Pecam1 (Platelet endothelial cell adhesion molecule), Rattus norvegicus

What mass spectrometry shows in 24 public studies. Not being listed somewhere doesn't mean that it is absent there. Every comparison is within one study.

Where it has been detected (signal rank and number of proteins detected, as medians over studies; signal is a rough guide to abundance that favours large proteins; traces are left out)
lung [#540 of 5100 (3 studies, 350 to 1100)]
glomerulus [#860 of 6200 (1 study)]
heart [#1200 of 4400 (6 studies, 1100 to 1800)]
biotube graft [#960 of 1600 (1 study)]
heart ventricle [#1200 of 2100 (1 study)]
kidney tubules [#2100 of 5900 (1 study)]
spleen [#1400 of 2600 (1 study)]
left atrium [#2100 of 5600 (1 study)]
heart left ventricle [#1700 of 3300 (4 studies, 740 to 2200)]
right atrium [#2300 of 5700 (1 study)]
left ventricle [#2300 of 5400 (1 study)]
kidney [#2200 of 5100 (5 studies, 1600 to 2700)]
right ventricle [#2700 of 5300 (1 study)]
primitive heart tube [#3300 of 7100 (1 study)]
neurointermediate lobe of pituitary [#4700 of 7400 (2 studies, 4600 to 4800)]

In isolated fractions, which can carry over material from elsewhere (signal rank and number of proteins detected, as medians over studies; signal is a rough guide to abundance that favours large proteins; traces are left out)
right ventricle, mitochondria [#600 of 2500 (1 study)]

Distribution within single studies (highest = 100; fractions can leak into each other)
lung 100, heart 22, spleen 17, kidney 16, down to liver 6
lung 100, skeletal muscle 66, kidney 32
microvascular fragment spheroids 100, angiotumoroids 14

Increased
angiotumoroid (tumor cells plus microvascular fragments) vs tumor cell spheroid — angiotumoroids of primary rat breast tumor cells co-cultured with adipose-derived microvascular fragments in low-attachment culture vs spheroids of primary rat breast tumor cells grown in low-attachment culture — quantified only in Angiotumoroid (n=4)

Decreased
angiotumoroid (tumor cells plus microvascular fragments) vs microvascular fragment spheroid — angiotumoroids of primary rat breast tumor cells co-cultured with adipose-derived microvascular fragments in low-attachment culture vs spheroids of rat adipose-derived microvascular fragments grown in low-attachment culture — 7.3× (n=4)

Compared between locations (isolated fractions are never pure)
defect callus with scaffold vs contralateral bone, non-diabetic rats, 21 days — femoral bone tissue of rats — 1.5× higher (n=4)
defect callus with scaffold vs contralateral bone, diabetic rats, 21 days — femoral bone tissue of rats — 1.4× higher (n=4)
kidney vs lung — Rattus norvegicus — 5.6× lower (n=8, technical repeats)
tubules vs glomeruli, after ex vivo perifusion — Rattus norvegicus — 4.4× lower (n=3)
lung vs kidney — Rattus norvegicus — 2.8× higher (n=4)
leg muscle vs kidney — Rattus norvegicus — 2.2× higher (n=4)